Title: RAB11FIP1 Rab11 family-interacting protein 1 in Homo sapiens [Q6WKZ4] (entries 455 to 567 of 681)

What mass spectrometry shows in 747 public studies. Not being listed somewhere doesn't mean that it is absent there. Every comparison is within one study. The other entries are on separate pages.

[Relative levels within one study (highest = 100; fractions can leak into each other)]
- embryoid bodies 100, embryonic stem cells 46, foreskin fibroblasts 33
- EOL-1 cells 100, SKM-1 cells 92, MOLM-13 cells 80, MM1 cells 72, down to KG-1a cells 25
- TALL-104 cells 100, COG-LL-332h cells 90, DND-41 cells 84, BE-13 cells 64, down to Kasumi-2 cells 17
- KYSE-270 cells 100, SU.86.86 cells 94, COR-L24 cells 82, TT cells 40
- HEK293T cells 100, Jurkat cells 91, CAL-33 cells 73, SK-N-AS cells 31
- stromal vascular fraction 100, white adipose tissue 77, adipocytes 40
- HCT116 cells 100, HEK293T cells 79, U2OS cells 70, RPE1 cells 33
- PLC/PRF/5 cells 100, PH5CH hepatocytes 89, HuH-1 cells 63, Huh7 cells 62, down to HLE cells 9
- NCI-H1975 cells 100, K562 cells 99, A431 cells 92, Jurkat cells 58, down to NCI-H2030 cells 24
- AsPC-1 cells 100, Panc 10.05 cells 63, HPAC cells 62, SW1990 cells 48, down to PANC-1 cells 11
- PLC/PRF/5 cells 100, PH5CH cells 88, PH5CM-LTb1 cells 83, HuH-1 cells 63, down to HLE cells 9
- NCI-H1975 cells culture medium 100, NCI-H1437 cells culture medium 63, NCI-H23 cells culture medium 47
- SK-OV-3 cells 100, IGROV1 cells 60, NIH:OVCAR-3 cells 31, JHOC-5 cells 25, down to OVSAHO cells 12
- NOMO-1 cells 100, K562 cells 99, MOLM-16 cells 30
- MDA-MB-231 cells 100, MCF10A cells 25, BT-549 cells 2
- fractions of HEK293T cells: microsomes 100, REEP5-positive ER membrane vesicles 48, whole 29
- fractions of HEK293T cells: microsomes 100, SEC61b-positive ER membrane vesicles 65, whole 33

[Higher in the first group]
- human A549 cells; NS1 G184R vs NS1 G184 virus (dsRNA-binding mutant, F103/M106 background): 1.6-fold (n=6)
- human acute myeloid leukaemia cells; TGS1 knockdown vs control shRNA: 1.5-fold (n=3)
- primary normal human bronchial epithelial cells (NHBE) grown in culture; SARS-CoV infection vs mock, both vehicle-treated: 1.6-fold (n=6)
- primary normal human bronchial epithelial cells (NHBE) grown in culture; SARS-CoV-2 infection vs mock, both vehicle-treated: 1.8-fold (n=6)
- primary chronic lymphocytic leukemia B cells from peripheral blood of patients, cultured ex vivo; 48 h after BCR stimulation vs before stimulation: 1.5-fold (n=6)
- colon tissue of patients with metastatic colorectal cancer; primary colorectal carcinoma vs normal adjacent mucosa: 2.5-fold (n=4)
- colorectal carcinoma tissue vs colorectal adenoma tissue; colorectal cancer vs adenoma: 1.6-fold (n=30)
- embryoid bodies differentiated from human HS980 embryonic stem cells vs human HS980 embryonic stem cells; embryoid body differentiation vs undifferentiated stem cells: 2.1-fold (n=3)
- normal human epidermal keratinocytes cultured from neonatal foreskin; Q-VD-OPh vs DMSO vehicle: quantified only in Q-VD-OPh (n=3)
- pan-cytokeratin-positive keratinocytes laser-microdissected from FFPE skin biopsies of people; toxic epidermal necrolysis vs healthy skin: 3.1-fold (n=5)
- microdissected parenchymal regions of pancreas from pancreatic ductal adenocarcinoma patients; neoplastic parenchyma vs histologically healthy acinar parenchyma: 2.3-fold (n=9)
- human H460 lung cancer cells; TM9SF2 knockdown vs non-targeting shRNA control: 1.6-fold (n=3)
- human HCC827 lung adenocarcinoma cells; gefitinib-resistant HCC827/GR vs parental HCC827: 1.6-fold (n=3)
- human HCT116 colorectal cancer cells; BRG1 knockout after 8 months vs early time point: 1.3-fold (n=2)
- CD34-positive hematopoietic stem cells from mobilized peripheral blood of healthy donors, expanded in vitro; 14 days on 2D polystyrene vs day 0: 2.2-fold (n=4)
- CD34-positive hematopoietic stem cells from mobilized peripheral blood of healthy donors, expanded in vitro; 14 days on 3D PDMS scaffolds vs day 0: 2.3-fold (n=4)
- immature hepatocytes (day 16 of differentiation) derived from human embryonic stem cells; HNF4A DNA-binding domain deletion vs wild type, at day 16: 1.8-fold (n=4)
- human HFF-1 foreskin fibroblasts; HCMV infection (72 h) vs mock, in wild-type cells: quantified only in WT HCMV 72h (n=4)
- human HFF-1 foreskin fibroblasts; HCMV infection (72 h) vs mock, in ZAP knockout cells: quantified only in KO HCMV 72h (n=4)
- human HL-60 clone 15 cells; sodium butyrate plus IL-5 (5 days) vs undifferentiated: 1.6-fold (n=4)
- human HT-1080 cells; NCGC-6782 (1 µM, 24 h) vs DMSO: 1.6-fold (n=4)
- proliferative early-passage human IMR90 lung fibroblasts; DMAG-17 (3 days) vs untreated: 1.6-fold (n=3)
- H9 human embryonic stem cells differentiating into induced neurons by NGN2 induction; day 1 vs day 0 of neuronal differentiation: 2.3-fold (n=2)
- H9 human embryonic stem cells differentiating into induced neurons by NGN2 induction; day 2 vs day 0 of neuronal differentiation: 1.6-fold (n=2)
- human induced pluripotent stem cells 201B7 vs human dermal fibroblasts HDF1388 in culture; iPSC 201B7 vs parental dermal fibroblasts: quantified only in iPSC (n=3)
- human induced pluripotent stem cells differentiated into keratinocytes in culture; day 17 of differentiation vs day 0: 2.1-fold (n=5)
- human Ff-I01 iPSCs differentiated into hepatocyte-like cells in 2D culture; day 4 of differentiation vs day 0 iPSCs: 1.5-fold (n=2)
- human Ff-I01 iPSCs differentiated into hepatocyte-like cells in 2D culture; day 7 of differentiation vs day 0 iPSCs: 1.3-fold (n=3)
- human Ff-I01 iPSCs differentiated into hepatocyte-like cells in 2D culture; day 11 of differentiation vs day 0 iPSCs: 1.5-fold (n=3)
- human Ff-I01 iPSCs differentiated into hepatocyte-like cells in 2D culture; day 13 of differentiation vs day 0 iPSCs: 2-fold (n=3); this study has 2 more such comparisons
- lysosomes isolated by Lyso-IP from human K562 CRISPRi cells (total lysosomal extract); ATP6V1E1 knockdown vs non-targeting control: 2-fold (n=3)
- human LNCaP cells grown in charcoal-stripped serum medium; 10 nM R1881 vs ethanol vehicle: 1.5-fold (n=3)
- cytosolic fraction of human MB135 myoblasts with inducible PABPN1 Ala16; doxycycline-induced expanded PABPN1 (Ala16) vs vehicle: 2.4-fold (n=3)
- human MCF-7 breast cancer cells; FGF4 (24 h) vs control: 1.5-fold (n=3)
- human MDA-MB-231 breast cancer cells; palbociclib (7 days) vs DMSO, in serum-containing medium: 1.6-fold (n=2)
- human MDA-MB-231 breast cancer cells; palbociclib (7 days) vs DMSO, serum-free medium for the last 24 h: 1.6-fold (n=3)
- human MDA-MB-231 breast cancer cells vs human MCF-10A breast epithelial cells; MDA-MB-231 triple-negative breast cancer cells vs non-tumorigenic MCF-10A cells: 4-fold (n=9)
- CD14+ monocytes purified from human peripheral blood and cultured 4 h in RPMI with 5% FCS; LPS (100 ng/ml, 4 h) vs unstimulated: 3.8-fold (n=3)
- human PANC-1 pancreatic cancer cells; RMC-7977 (168 h) vs DMSO: 2.1-fold (n=3)
- pancreatic cells differentiated in vitro from human embryonic stem cell line HUES8; day 59 duct-like organoids vs day 13 pancreatic progenitors: 1.4-fold (n=3)
- human PaTu-8902 pancreatic cancer cells; 500 nM brequinar (7 days) vs DMSO: 1.3-fold (n=3)
- human PaTu-8988T pancreatic cancer cells; 5 uM brequinar (24 h) vs DMSO: 1.3-fold (n=3)
- human PC-3 prostate cancer cells; long-term zinc treatment vs untreated: 1.9-fold (n=3)
- laser-microdissected cells from formalin-fixed prostate tissue of a patient with signet ring cell carcinoma; signet ring carcinoma cells vs non-cancerous epithelial cells: 2-fold (n=3)
- human induced pluripotent stem cell-derived retinal pigment epithelium monolayers; 12 h after enzymatic dissociation vs undissociated monolayer: 1.3-fold (n=3)
- human SEM B-cell acute lymphoblastic leukemia cells carrying an auxin-inducible degron on CTCF; CTCF degradation by IAA (48 h) vs untreated: 1.5-fold (n=3)
- human SH-SY5Y neuroblastoma cells; FT671 vs DMSO, undifferentiated: 1.7-fold (n=3)
- full-thickness skin biopsies from leg wounds of healthy older adults; 2 days after wounding vs 1 day after wounding: 1.5-fold (n=14)
- full-thickness skin biopsies from leg wounds of healthy older adults; 7 days after wounding vs 1 day after wounding: 1.3-fold (n=14)
- human SK-N-BE2 neuroblastoma cells; VZV infection (48 h) vs uninfected: 1.5-fold (n=12)
- human SK-N-BE2 neuroblastoma cells expressing Cas9; MPP8 knockout vs non-targeting control: 1.6-fold (n=3)
- sonicate fluid from arthroplasty components removed at revision surgery from people; periprosthetic joint infection vs non-infectious arthroplasty failure: 3.5-fold (n=24)
- human SW1222 colorectal cancer cells; acidic pH 6.4 vs pH 7.4, both in hypoxia: 1.6-fold (n=3)
- human VCaP prostate cancer cells after 2 days in hormone-deprived medium; 1 nM R1881 for 28 h vs DMSO: 1.8-fold (n=3)

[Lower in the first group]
- human ASC/TERT1 adipose-derived mesenchymal stem cells carrying an empty vector; osteogenic induction for 14 days vs growth medium (day 0), mock control cells: 5.3-fold (n=3)
- human ASC/TERT1 adipose-derived mesenchymal stem cells carrying a control shRNA vector; osteogenic induction for 14 days vs growth medium (day 0), control shRNA cells: 2.4-fold (n=3)
- human BT-549 breast cancer cells vs human MCF-10A breast epithelial cells; BT-549 triple-negative breast cancer cells vs non-tumorigenic MCF-10A cells: 11-fold (n=9)
- human Calu-3 cells; SARS-CoV-2 infection (24 h) vs mock: 1.4-fold (n=3)
- human cerebral organoids derived from stem cells; day 120 vs day 0 of differentiation: 1.5-fold (n=4)
- 10-week cortical organoids differentiated from human induced pluripotent stem cells vs human induced pluripotent stem cells (UCLiOO017-A-1 line); cortical organoids (IDMA medium) vs undifferentiated iPSCs: quantified only in iPSC (n=3)
- cultured human cells (FamB set); Torin plus ATR inhibitor vs Torin alone: 1.3-fold (n=4)
- esophageal biopsies from humans; Barrett's esophagus vs normal esophagus: 2.5-fold (n=5)
- human GSC456 glioblastoma stem cells; YRDC knockdown vs control knockdown, both in high threonine medium: 1.3-fold (n=4)
- human HEK293T cells; cysteine-free medium vs complete medium (24 h): 1.6-fold (n=4)
- human HEK293T cells; MARCHF6 knockout vs non-targeting control: 1.5-fold (n=3)
- human Hs578T breast cancer cells; CD44 siRNA knockdown vs control: 1.4-fold (n=3)
- human Huh7.5 hepatoma cells transduced with lentivirus; Zika virus infection vs mock, in empty-vector control cells: 2.2-fold (n=4)
- human Huh7.5 hepatoma cells transduced with lentivirus; dengue virus 2 infection vs mock, in empty-vector control cells: 1.8-fold (n=5)
- human hiPSC-derived Ngn2-induced neurons vs human hiPSCs; Ngn2-induced neurons (18 days) vs hiPSCs: 2.1-fold (n=2)
- H9 human embryonic stem cells differentiating into induced neurons by NGN2 induction; day 4 vs day 0 of neuronal differentiation: 1.6-fold (n=2)
- H9 human embryonic stem cells differentiating into induced neurons by NGN2 induction; day 6 vs day 0 of neuronal differentiation: 2.6-fold (n=2)
- H9 human embryonic stem cells differentiating into induced neurons by NGN2 induction; day 8 vs day 0 of neuronal differentiation: 3-fold (n=2)
- H9 human embryonic stem cells differentiating into induced neurons by NGN2 induction; day 10 vs day 0 of neuronal differentiation: 3.5-fold (n=2)
- H9 human embryonic stem cells differentiating into induced neurons by NGN2 induction; day 12 vs day 0 of neuronal differentiation: 4.1-fold (n=2)
- human iPSC-derived cells carrying doxycycline-inducible NGN2, cultured feeder-free; day 7 of neuronal induction vs undifferentiated iPSCs: 22-fold (n=3)
- human iPSC-derived cells carrying doxycycline-inducible NGN2, cultured feeder-free; day 14 of neuronal induction vs undifferentiated iPSCs: 13-fold (n=3)
- human iPSC-derived cardiomyocytes; day 60 vs day 5 of maturation, wild type: 3.2-fold (n=3)
- human iPSC-derived cardiomyocytes; day 60 vs day 5 of maturation, cTnC D65A mutant: 3.5-fold (n=3)
- human induced pluripotent stem cells differentiated into keratinocytes in culture; passage 0 vs day 17 of differentiation: 3.1-fold (n=5)
- macrophages differentiated from human induced pluripotent stem cells; IFNγ plus LPS vs IL-4 (48 h): 1.5-fold (n=3)
- human KOLF2.1J iPSCs differentiated into neurons in culture; day 3 of neuronal differentiation vs undifferentiated iPSCs: 2.1-fold (n=5)
- human KOLF2.1J iPSCs differentiated into neurons in culture; day 7 of neuronal differentiation vs undifferentiated iPSCs: quantified only in day 0 (n=5)
- human KOLF2.1J iPSCs differentiated into neurons in culture; day 14 of neuronal differentiation vs undifferentiated iPSCs: quantified only in day 0 (n=5)
- human KOLF2.1J iPSCs differentiated into neurons in culture; day 21 of neuronal differentiation vs undifferentiated iPSCs: 4.6-fold (n=5)
- human K029A melanoma cells; chronic BRAF-inhibitor resistant vs parental, both DMSO-treated: 2.4-fold (n=3)
- human K562 chronic myeloid leukemia cells and their imatinib-resistant derivative ImR; imatinib-resistant ImR vs parental K562, both drug-free: 1.8-fold (n=4)
- immortalized human KM155C25 skeletal muscle satellite cells; differentiation day 2 (48 h) vs proliferating myoblasts (day -1): 1.4-fold (n=3)
- immortalized human KM155C25 skeletal muscle satellite cells; differentiation day 3 (72 h) vs proliferating myoblasts (day -1): 1.6-fold (n=3)
- immortalized human KM155C25 skeletal muscle satellite cells; differentiation day 4 (96 h) vs proliferating myoblasts (day -1): 1.7-fold (n=3)
- liver tissue from patients with hepatocellular carcinoma; hepatocellular carcinoma tumor vs adjacent non-tumor tissue: 4.5-fold (n=124)
- fresh-frozen tumour tissue from patients with liver or bile duct cancers; hepatocellular carcinoma vs intrahepatic cholangiocarcinoma on normal liver: 4.5-fold (n=6)
- human LNCaP prostate cancer cells vs human RWPE-1 benign prostate epithelial cells; LNCaP prostate cancer cells vs benign RWPE-1 cells, both in MEM: 1.8-fold (n=3)
- human MCF-7 breast cancer cells FACS-sorted from 3D spheroids; co-culture with neural progenitor cells vs spheroids alone: 1.5-fold (n=4)
- human MDA-MB-231 breast cancer cells; BMH-21 (18 h) vs untreated: 1.5-fold (n=5)
- human PC3 prostate cancer cells vs human RWPE-1 benign prostate epithelial cells; PC3 prostate cancer cells vs benign RWPE-1 cells, both in MEM: 1.6-fold (n=3)
- human RWPE-1 benign prostate epithelial cells; KSFM vs MEM culture medium in RWPE-1 cells: 3.1-fold (n=3)